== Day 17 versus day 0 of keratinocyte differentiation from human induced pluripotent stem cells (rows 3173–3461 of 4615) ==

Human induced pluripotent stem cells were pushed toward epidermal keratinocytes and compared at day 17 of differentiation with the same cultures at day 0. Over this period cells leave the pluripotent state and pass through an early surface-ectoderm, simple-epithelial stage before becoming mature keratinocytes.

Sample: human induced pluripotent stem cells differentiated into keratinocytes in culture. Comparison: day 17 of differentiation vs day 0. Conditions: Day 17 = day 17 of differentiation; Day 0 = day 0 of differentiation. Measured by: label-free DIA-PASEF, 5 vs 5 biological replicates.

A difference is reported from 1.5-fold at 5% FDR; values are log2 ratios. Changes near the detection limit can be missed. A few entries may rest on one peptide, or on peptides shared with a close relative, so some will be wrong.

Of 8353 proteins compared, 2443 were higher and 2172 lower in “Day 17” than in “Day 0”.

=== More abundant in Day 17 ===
MPV17 (Mitochondrial inner membrane protein Mpv17): +1.0, 5/5 agree; CYRIB (CYFIP-related Rac1 interactor B): +1.0, 5/5 agree; SH3GL1 (Endophilin-A2): +1.0, 5/5 agree; CLIC1 (Chloride intracellular channel protein 1): +1.0, 5/5 agree; CUL5 (Cullin-5): +1.0, 5/5 agree; CCDC50 (Coiled-coil domain-containing protein 50): +1.0, 5/5 agree; SH3RF1 (E3 ubiquitin-protein ligase SH3RF1): +1.0, 5/5 agree; IPO13 (Importin-13): +1.0, 5/5 agree; RAB4A (Ras-related protein Rab-4A): +1.0, 5/5 agree; PNPLA6 (Patatin-like phospholipase domain-containing protein 6): +1.0, 5/5 agree; PCNX3 (Pecanex-like protein 3): +1.0, 5/5 agree; SLC35A3 (UDP-N-acetylglucosamine transporter): +1.0, 4/5 agree; REEP4 (Receptor expression-enhancing protein 4): +1.0, 5/5 agree; PYGB (Glycogen phosphorylase, brain form): +1.0, 5/5 agree; MACROD1 (ADP-ribose glycohydrolase MACROD1): +1.0, 5/5 agree; RAB31 (Ras-related protein Rab-31): +1.0, 5/5 agree; ARHGAP5 (Rho GTPase-activating protein 5): +1.0, 5/5 agree; DUSP22 (Dual specificity protein phosphatase 22): +1.0, 4/4 agree; PTGR1 (Prostaglandin reductase 1): +1.0, 5/5 agree; CAPZA2 (F-actin-capping protein subunit alpha-2): +1.0, 5/5 agree; NEU1 (Sialidase-1): +1.0, 5/5 agree; FIS1 (Mitochondrial fission 1 protein): +1.0, 5/5 agree; ETNK2 (Ethanolamine kinase 2): +1.0, 3/3 agree; CALD1 (Caldesmon): +1.0, 5/5 agree; SRPX2 (Sushi repeat-containing protein SRPX2): +1.0, 2/2 agree.
SLC30A6 (Zinc transporter 6): +1.0, 5/5 agree; CASTOR2 (Cytosolic arginine sensor for mTORC1 subunit 2): +1.0, 5/5 agree; RND3 (Rho-related GTP-binding protein RhoE): +1.0, 5/5 agree; TDG (G/T mismatch-specific thymine DNA glycosylase): +1.0, 5/5 agree; GBF1 (Golgi-specific brefeldin A-resistance guanine nucleotide exchange factor 1): +1.0, 5/5 agree; VAMP7 (Vesicle-associated membrane protein 7): +1.0, 5/5 agree; DDRGK1 (DDRGK domain-containing protein 1): +1.0, 5/5 agree; FAM120A (Constitutive coactivator of PPAR-gamma-like protein 1): +1.0, 5/5 agree; TRIM3 (Tripartite motif-containing protein 3): +1.0, 5/5 agree; SYNE2 (Nesprin-2): +1.0, 5/5 agree; RABGGTA (Geranylgeranyl transferase type-2 subunit alpha): +1.0, 5/5 agree; PPP3CC (Serine/threonine-protein phosphatase 2B catalytic subunit gamma isoform): +1.0, 5/5 agree; PNPO (Pyridoxine-5'-phosphate oxidase): +1.0, 5/5 agree; SNX13 (Sorting nexin-13): +1.0, 4/4 agree; WNT3 (Proto-oncogene Wnt-3): +1.0, 2/2 agree; RPN1 (Dolichyl-diphosphooligosaccharide--protein glycosyltransferase subunit 1): +1.0, 5/5 agree; EVL (Ena/VASP-like protein): +1.0, 5/5 agree; RUFY2 (RUN and FYVE domain-containing protein 2): +1.0, 5/5 agree; WWC1 (Protein KIBRA): +1.0, 4/5 agree; SENP7 (Sentrin-specific protease 7): +0.9, 5/5 agree; ALG5 (Dolichyl-phosphate beta-glucosyltransferase): +0.9, 5/5 agree; COPB1 (Coatomer subunit beta): +0.9, 5/5 agree; UBXN6 (UBX domain-containing protein 6): +0.9, 5/5 agree; ANO10 (Anoctamin-10): +0.9, 5/5 agree; RAB3IP (Rab-3A-interacting protein): +0.9, 5/5 agree.
PHYHD1 (Phytanoyl-CoA dioxygenase domain-containing protein 1): +0.9, 5/5 agree; SLC37A1 (Glucose-6-phosphate exchanger SLC37A1): +0.9, 3/3 agree; FAM8A1 (Protein FAM8A1): +0.9, 5/5 agree; MACC1 (Metastasis-associated in colon cancer protein 1): +0.9, 3/3 agree; RFK (Riboflavin kinase): +0.9, 5/5 agree; ZFYVE16 (Zinc finger FYVE domain-containing protein 16): +0.9, 5/5 agree; SLC9A6 (Sodium/hydrogen exchanger 6): +0.9, 3/3 agree; STAT2 (Signal transducer and activator of transcription 2): +0.9, 5/5 agree; EPB41L3 (Band 4.1-like protein 3): +0.9, 5/5 agree; PAM (Peptidyl-glycine alpha-amidating monooxygenase): +0.9, 5/5 agree; ARL6IP6 (ADP-ribosylation factor-like protein 6-interacting protein 6): +0.9, 4/4 agree; CLEC16A (Protein CLEC16A): +0.9, 5/5 agree; ARPIN (Arpin): +0.9, 5/5 agree; RAP1GDS1 (Rap1 GTPase-GDP dissociation stimulator 1): +0.9, 5/5 agree; GSS (Glutathione synthetase): +0.9, 5/5 agree; LIMS1 (LIM and senescent cell antigen-like-containing domain protein 1): +0.9, 5/5 agree; CSGALNACT2 (Chondroitin sulfate N-acetylgalactosaminyltransferase 2): +0.9, 5/5 agree; CBR3 (Carbonyl reductase [NADPH] 3): +0.9, 4/4 agree; FHL3 (Four and a half LIM domains protein 3): +0.9, 5/5 agree; GOLM2 (Protein GOLM2): +0.9, 4/4 agree; HNRNPUL2 (Heterogeneous nuclear ribonucleoprotein U-like protein 2): +0.9, 5/5 agree; XPR1 (Solute carrier family 53 member 1): +0.9, 5/5 agree; TTYH3 (Protein tweety homolog 3): +0.9, 5/5 agree; MOB3B (MOB kinase activator 3B): +0.9, 5/5 agree; MCUB (Calcium uniporter regulatory subunit MCUb, mitochondrial): +0.9, 5/5 agree.
MRTFB (Myocardin-related transcription factor B): +0.9, 5/5 agree; RAC1 (Ras-related C3 botulinum toxin substrate 1): +0.9, 5/5 agree; FAM120B (Constitutive coactivator of peroxisome proliferator-activated receptor gamma): +0.9, 5/5 agree; PHYKPL (5-phosphohydroxy-L-lysine phospho-lyase): +0.9, 2/2 agree; DCTN1 (Dynactin subunit 1): +0.9, 5/5 agree; GIT2 (ARF GTPase-activating protein GIT2): +0.9, 5/5 agree; HABP4 (Intracellular hyaluronan-binding protein 4): +0.9, 5/5 agree; SLC38A7 (Sodium-coupled neutral amino acid transporter 7): +0.9, 5/5 agree; ATP6V0C (V-type proton ATPase 16 kDa proteolipid subunit c): +0.9, 5/5 agree; PTK7 (Inactive tyrosine-protein kinase 7): +0.9, 5/5 agree; COASY (Bifunctional coenzyme A synthase): +0.9, 5/5 agree; SRGAP2 (SLIT-ROBO Rho GTPase-activating protein 2): +0.9, 5/5 agree; MIB2 (E3 ubiquitin-protein ligase MIB2): +0.9, 3/3 agree; TMEM106B (Transmembrane protein 106B): +0.9, 5/5 agree; PRKAR2A (cAMP-dependent protein kinase type II-alpha regulatory subunit): +0.9, 5/5 agree; DNAJC3 (DnaJ homolog subfamily C member 3): +0.9, 5/5 agree; COMMD7 (COMM domain-containing protein 7): +0.9, 5/5 agree; SAT2 (Thialysine N-epsilon-acetyltransferase): +0.9, 5/5 agree; HOMEZ (Homeobox and leucine zipper protein Homez): +0.9, 5/5 agree; PNKD (Probable thioesterase PNKD): +0.9, 4/5 agree; PRCP (Lysosomal Pro-X carboxypeptidase): +0.9, 5/5 agree; DCTN4 (Dynactin subunit 4): +0.9, 5/5 agree; DPP8 (Dipeptidyl peptidase 8): +0.9, 5/5 agree; SASH1 (SAM and SH3 domain-containing protein 1): +0.9, 5/5 agree; CHMP4B (Charged multivesicular body protein 4b): +0.9, 5/5 agree.
LANCL1 (Glutathione S-transferase LANCL1): +0.9, 5/5 agree; CORO7 (Coronin-7): +0.9, 5/5 agree; TMEM260 (Protein O-mannosyl-transferase TMEM260): +0.9, 3/3 agree; SNX6 (Sorting nexin-6): +0.9, 5/5 agree; CYB5B (Cytochrome b5 type B): +0.9, 5/5 agree; RNF7 (RING-box protein 2): +0.9, 5/5 agree; ZNF316 (Zinc finger protein 316): +0.9, 5/5 agree; ITSN2 (Intersectin-2): +0.9, 5/5 agree; MVB12A (Multivesicular body subunit 12A): +0.9, 5/5 agree; TRMU (Mitochondrial tRNA-specific 2-thiouridylase 1): +0.9, 4/4 agree; MBP (Myelin basic protein): +0.9, 5/5 agree; FNTB (Protein farnesyltransferase subunit beta): +0.9, 5/5 agree; HS1BP3 (HCLS1-binding protein 3): +0.9, 5/5 agree; MFN1 (Mitofusin-1): +0.9, 5/5 agree; FH (Fumarate hydratase, mitochondrial): +0.9, 5/5 agree; IKBKG (NF-kappa-B essential modulator): +0.9, 5/5 agree; MT-ND4 (NADH-ubiquinone oxidoreductase chain 4): +0.9, 5/5 agree; PACSIN3 (Protein kinase C and casein kinase substrate in neurons protein 3): +0.9, 5/5 agree; CDK5RAP3 (CDK5 regulatory subunit-associated protein 3): +0.9, 5/5 agree; GLMP (Glycosylated lysosomal membrane protein): +0.9, 5/5 agree; SLC30A5 (Proton-coupled zinc antiporter SLC30A5): +0.9, 5/5 agree; OAT (Ornithine aminotransferase, mitochondrial): +0.9, 5/5 agree; ACAD10 (Acyl-CoA dehydrogenase family member 10): +0.9, 5/5 agree; BCL2L1 (Bcl-2-like protein 1): +0.9, 5/5 agree; SYS1 (Protein SYS1 homolog): +0.9, 4/4 agree.
PLPP1 (Phospholipid phosphatase 1): +0.9, 5/5 agree; TPM4 (Tropomyosin alpha-4 chain): +0.9, 5/5 agree; FBXW9 (F-box/WD repeat-containing protein 9): +0.9, 5/5 agree; TPM2 (Tropomyosin beta chain): +0.9, 5/5 agree; NUBP2 (Cytosolic Fe-S cluster assembly factor NUBP2): +0.9, 5/5 agree; CACFD1 (Calcium channel flower homolog): +0.9, 4/4 agree; DSE (Dermatan-sulfate epimerase): +0.9, 5/5 agree; PHF1 (PHD finger protein 1): +0.9, 5/5 agree; COPA (Coatomer subunit alpha): +0.9, 5/5 agree; LGR4 (Leucine-rich repeat-containing G-protein coupled receptor 4): +0.9, 4/4 agree; CPS1 (Carbamoyl-phosphate synthase [ammonia], mitochondrial): +0.9, 5/5 agree; FKBP2 (Peptidyl-prolyl cis-trans isomerase FKBP2): +0.9, 5/5 agree; LAMC1 (Laminin subunit gamma-1): +0.9, 5/5 agree; P2RX4 (P2X purinoceptor 4): +0.9, 3/3 agree; GOLGA7 (Golgin subfamily A member 7): +0.9, 5/5 agree; SIDT2 (SID1 transmembrane family member 2): +0.9, 3/3 agree; YIPF2 (Protein YIPF2): +0.9, 5/5 agree; GMPPA (Mannose-1-phosphate guanylyltransferase regulatory subunit alpha): +0.9, 5/5 agree; LARGE1 (Xylosyl- and glucuronyltransferase LARGE1): +0.9, 4/4 agree.

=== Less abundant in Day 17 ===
RPS14 (Small ribosomal subunit protein uS11): -0.8, 5/5 agree; TADA3 (Transcriptional adapter 3): -0.8, 5/5 agree; CETN3 (Centrin-3): -0.8, 5/5 agree; SRSF5 (Serine/arginine-rich splicing factor 5): -0.8, 5/5 agree; MTHFD1L (Monofunctional C1-tetrahydrofolate synthase, mitochondrial): -0.8, 5/5 agree; ZNF131 (Zinc finger protein 131): -0.8, 5/5 agree; HIRA (Protein HIRA): -0.8, 5/5 agree; BRD4 (Bromodomain-containing protein 4): -0.8, 5/5 agree; MOCS1 (Molybdenum cofactor biosynthesis protein 1): -0.8, 5/5 agree; ZNF638 (Zinc finger protein 638): -0.8, 5/5 agree; SMARCA4 (SWI/SNF-related matrix-associated actin-dependent regulator of chromatin subfamily A member 4): -0.8, 5/5 agree.
RBM26 (RNA-binding protein 26): -0.8, 5/5 agree; DNAAF5 (Dynein axonemal assembly factor 5): -0.8, 5/5 agree; SLIRP (SRA stem-loop-interacting RNA-binding protein, mitochondrial): -0.8, 5/5 agree; RBBP4 (Histone-binding protein RBBP4): -0.8, 5/5 agree; NSUN2 (RNA cytosine C(5)-methyltransferase NSUN2): -0.8, 5/5 agree; NONO (Non-POU domain-containing octamer-binding protein): -0.8, 5/5 agree; GEN1 (Flap endonuclease GEN homolog 1): -0.8, 4/4 agree; SPAG7 (Sperm-associated antigen 7): -0.8, 5/5 agree; RPL6 (Large ribosomal subunit protein eL6): -0.8, 5/5 agree; POLR3C (DNA-directed RNA polymerase III subunit RPC3): -0.8, 5/5 agree; GAL3ST3 (Galactose-3-O-sulfotransferase 3): -0.8, 4/4 agree.
GMEB2 (Glucocorticoid modulatory element-binding protein 2): -0.8, 5/5 agree; GLA (Alpha-galactosidase A): -0.8, 5/5 agree; MARCKSL1 (MARCKS-related protein): -0.8, 5/5 agree; TEX30 (Testis-expressed protein 30): -0.8, 5/5 agree; UBXN2B (UBX domain-containing protein 2B): -0.8, 5/5 agree; UBE2E1 (Ubiquitin-conjugating enzyme E2 E1): -0.8, 5/5 agree; DDX39A (ATP-dependent RNA helicase DDX39A): -0.8, 5/5 agree; BRD3 (Bromodomain-containing protein 3): -0.8, 5/5 agree; THYN1 (Thymocyte nuclear protein 1): -0.8, 5/5 agree; UPF2 (Regulator of nonsense transcripts 2): -0.8, 5/5 agree; RPAP1 (RNA polymerase II-associated protein 1): -0.8, 5/5 agree.
ERAL1 (GTPase Era, mitochondrial): -0.8, 4/5 agree; GTF3C3 (General transcription factor 3C polypeptide 3): -0.8, 5/5 agree; SCPEP1 (Retinoid-inducible serine carboxypeptidase): -0.8, 5/5 agree; ATF7IP (Activating transcription factor 7-interacting protein 1): -0.8, 5/5 agree; TRIT1 (tRNA dimethylallyltransferase): -0.8, 5/5 agree; HGH1 (Protein HGH1 homolog): -0.8, 3/3 agree; SOD2 (Superoxide dismutase [Mn], mitochondrial): -0.8, 5/5 agree; XPOT (Exportin-T): -0.8, 5/5 agree; UTY (Histone demethylase UTY): -0.8, 5/5 agree; GATAD1 (GATA zinc finger domain-containing protein 1): -0.8, 5/5 agree; R3HCC1L (Coiled-coil domain-containing protein R3HCC1L): -0.8, 5/5 agree.
RPL37A (Large ribosomal subunit protein eL43): -0.8, 5/5 agree; HSCB (Iron-sulfur cluster co-chaperone protein HscB): -0.8, 5/5 agree; ELP1 (Elongator complex protein 1): -0.8, 5/5 agree; FAU (Ubiquitin-like FUBI-ribosomal protein eS30 fusion protein): -0.8, 5/5 agree; MNAT1 (CDK-activating kinase assembly factor MAT1): -0.8, 5/5 agree; GTF3C4 (General transcription factor 3C polypeptide 4): -0.8, 5/5 agree; CRIPT (Cysteine-rich PDZ-binding protein): -0.8, 5/5 agree; TAF1 (Transcription initiation factor TFIID subunit 1): -0.8, 5/5 agree; LIN54 (Protein lin-54 homolog): -0.8, 5/5 agree; ACTMAP (Actin maturation protease): -0.8, 5/5 agree; SUGP2 (SURP and G-patch domain-containing protein 2): -0.8, 5/5 agree.
HSD17B4 (Peroxisomal multifunctional enzyme type 2): -0.8, 5/5 agree; RYBP (RING1 and YY1-binding protein): -0.8, 5/5 agree; PYCR2 (Pyrroline-5-carboxylate reductase 2): -0.8, 5/5 agree; RPP40 (Ribonuclease P protein subunit p40): -0.8, 5/5 agree; PSMG1 (Proteasome assembly chaperone 1): -0.8, 5/5 agree; GSE1 (Genetic suppressor element 1): -0.8, 5/5 agree; GEMIN2 (Gem-associated protein 2): -0.8, 5/5 agree; SNW1 (SNW domain-containing protein 1): -0.8, 5/5 agree; FEN1 (Flap endonuclease 1): -0.8, 5/5 agree; ZCCHC3 (Zinc finger CCHC domain-containing protein 3): -0.8, 5/5 agree; ZNF146 (Zinc finger protein OZF): -0.8, 5/5 agree.
COX20 (Cytochrome c oxidase assembly protein COX20, mitochondrial): -0.8, 5/5 agree; RPL7 (Large ribosomal subunit protein uL30): -0.8, 5/5 agree; RIC8B (Chaperone Ric-8B): -0.8, 5/5 agree; FAM193A (Protein FAM193A): -0.8, 5/5 agree; FADS3 (Fatty acid desaturase 3): -0.8, 5/5 agree; SLTM (SAFB-like transcription modulator): -0.8, 5/5 agree; UBAP2 (Ubiquitin-associated protein 2): -0.8, 5/5 agree; OGA (Protein O-GlcNAcase): -0.8, 5/5 agree; CSDE1 (Cold shock domain-containing protein E1): -0.8, 5/5 agree; C2orf69 (Mitochondrial protein C2orf69): -0.8, 5/5 agree; TTC39C (Tetratricopeptide repeat protein 39C): -0.8, 5/5 agree.
QSOX2 (Sulfhydryl oxidase 2): -0.8, 5/5 agree; PIK3C2A (Phosphatidylinositol 4-phosphate 3-kinase C2 domain-containing subunit alpha): -0.8, 5/5 agree; NDC1 (Nucleoporin NDC1): -0.8, 5/5 agree; ABCC5 (ATP-binding cassette sub-family C member 5): -0.8, 4/4 agree; ABCE1 (ATP-binding cassette sub-family E member 1): -0.8, 5/5 agree; NOA1 (Nitric oxide-associated protein 1): -0.8, 5/5 agree; DPY19L3 (Protein C-mannosyl-transferase DPY19L3): -0.8, 5/5 agree; UBTF (Nucleolar transcription factor 1): -0.8, 5/5 agree; SUV39H2 (Histone-lysine N-methyltransferase SUV39H2): -0.8, 4/4 agree; DPYSL5 (Dihydropyrimidinase-related protein 5): -0.8, 5/5 agree; RMND5A (E3 ubiquitin-protein transferase RMND5A): -0.8, 5/5 agree.
PDS5A (Sister chromatid cohesion protein PDS5 homolog A): -0.8, 5/5 agree; CWC25 (Pre-mRNA-splicing factor CWC25 homolog): -0.8, 5/5 agree; TRIM33 (E3 ubiquitin-protein ligase TRIM33): -0.8, 5/5 agree; SETDB1 (Histone-lysine N-methyltransferase SETDB1): -0.8, 5/5 agree; TUBAL3 (Tubulin alpha chain-like 3): -0.8, 4/5 agree; DGCR8 (Microprocessor complex subunit DGCR8): -0.8, 5/5 agree; NOL9 (Polynucleotide 5'-hydroxyl-kinase NOL9): -0.8, 5/5 agree; CAPRIN1 (Caprin-1): -0.8, 5/5 agree; ARMC9 (LisH domain-containing protein ARMC9): -0.8, 5/5 agree; PSPC1 (Paraspeckle component 1): -0.8, 5/5 agree; CHERP (Calcium homeostasis endoplasmic reticulum protein): -0.8, 5/5 agree.
RPL7A (Large ribosomal subunit protein eL8): -0.8, 5/5 agree; BUB3 (Mitotic checkpoint protein BUB3): -0.8, 5/5 agree; RPP14 (Ribonuclease P protein subunit p14): -0.8, 5/5 agree; GSTA1/GSTA2 (Glutathione S-transferase A1): -0.8, 3/3 agree; PPCDC (Phosphopantothenoylcysteine decarboxylase): -0.8, 4/4 agree; PPHLN1 (Periphilin-1): -0.8, 5/5 agree; STAG2 (Cohesin subunit SA-2): -0.8, 5/5 agree; WDR48 (WD repeat-containing protein 48): -0.8, 5/5 agree; RACK1 (Small ribosomal subunit protein RACK1): -0.8, 5/5 agree; SMYD4 (Protein-lysine N-methyltransferase SMYD4): -0.8, 5/5 agree; CLP1 (Polyribonucleotide 5'-hydroxyl-kinase Clp1): -0.8, 5/5 agree.
ANTXR1 (Anthrax toxin receptor 1): -0.8, 5/5 agree; QRICH1 (Transcriptional regulator QRICH1): -0.8, 5/5 agree; ZNF850 (Zinc finger protein 850): -0.8, 4/4 agree; SPICE1 (Spindle and centriole-associated protein 1): -0.8, 5/5 agree; TFCP2 (Alpha-globin transcription factor CP2): -0.8, 5/5 agree; CENPVL1/CENPVL2 (Centromere protein V-like protein 1): -0.8, 4/4 agree; SFXN5 (Sideroflexin-5): -0.8, 5/5 agree; BRPF3 (Bromodomain and PHD finger-containing protein 3): -0.8, 5/5 agree; KCTD15 (BTB/POZ domain-containing protein KCTD15): -0.8, 5/5 agree; TCF7L2 (Transcription factor 7-like 2): -0.8, 4/4 agree; SLU7 (Pre-mRNA-splicing factor SLU7): -0.8, 5/5 agree.
AGGF1 (Angiogenic factor with G patch and FHA domains 1): -0.8, 4/4 agree; GLMN (Glomulin): -0.8, 5/5 agree; ENAH (Protein enabled homolog): -0.8, 5/5 agree; BRAP (BRCA1-associated protein): -0.8, 5/5 agree; TRAP1 (Heat shock protein 75 kDa, mitochondrial): -0.8, 5/5 agree; PKN1 (Serine/threonine-protein kinase N1): -0.8, 5/5 agree; SRSF2 (Serine/arginine-rich splicing factor 2): -0.8, 5/5 agree; SUPT6H (Transcription elongation factor SPT6): -0.8, 5/5 agree; ESCO1 (N-acetyltransferase ESCO1): -0.8, 4/4 agree; RPL22 (Large ribosomal subunit protein eL22): -0.8, 5/5 agree; EHMT1 (Histone-lysine N-methyltransferase EHMT1): -0.8, 5/5 agree.
RPS8 (Small ribosomal subunit protein eS8): -0.8, 5/5 agree; HUS1 (Checkpoint protein HUS1): -0.8, 5/5 agree; KIAA1191 (Putative monooxygenase p33MONOX): -0.8, 3/3 agree; EP300 (Histone acetyltransferase p300): -0.8, 5/5 agree; CDK4 (Cyclin-dependent kinase 4): -0.8, 5/5 agree; RPL21 (Large ribosomal subunit protein eL21): -0.8, 5/5 agree; GRK6 (G protein-coupled receptor kinase 6): -0.8, 5/5 agree; RGPD1 (RANBP2-like and GRIP domain-containing protein 1): -0.8, 5/5 agree; ZFAND6 (AN1-type zinc finger protein 6): -0.8, 5/5 agree; BOD1L1 (Biorientation of chromosomes in cell division protein 1-like 1): -0.8, 5/5 agree; SF3B6 (Splicing factor 3B subunit 6): -0.8, 5/5 agree.
SUPT4H1 (Transcription elongation factor SPT4): -0.8, 5/5 agree; ZNF574 (Zinc finger protein 574): -0.8, 5/5 agree.